Q8SD89, DNA-directed RNA polymerase, Pseudomonas phage phiKZ

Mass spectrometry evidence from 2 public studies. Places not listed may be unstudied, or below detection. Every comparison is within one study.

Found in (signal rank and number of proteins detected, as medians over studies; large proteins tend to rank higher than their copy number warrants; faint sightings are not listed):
* cultured cells (Pseudomonas aeruginosa with Pseudomonas phage phiKZ)  no. 1000 of 3000 (2 studies, 230 to 1800)

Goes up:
* Pseudomonas aeruginosa cells grown in culture; phiKZ infection (5 min) vs uninfected, without Juk: 4.5-fold (n=3)

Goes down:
* Pseudomonas aeruginosa cells grown in culture; Juk-expressing vs Juk-lacking cells, both infected with phiKZ for 5 min: 3.6-fold (n=3)